**Glycine max LOC100499862 (40S ribosomal protein S26)**

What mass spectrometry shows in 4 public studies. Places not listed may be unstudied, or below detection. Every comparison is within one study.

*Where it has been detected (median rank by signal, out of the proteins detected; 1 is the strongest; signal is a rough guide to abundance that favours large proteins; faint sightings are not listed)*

miso (microbial community with Glycine max)	rank 200 of 1200 (1 study)
alternative protein food	rank 1100 of 4300 (1 study)
tempeh (microbial community with Glycine max)	rank 650 of 1100 (1 study)
tofu	rank 860 of 1300 (1 study)
leaf	rank 1000 of 1900 (1 study)
root	rank 3000 of 5500 (1 study)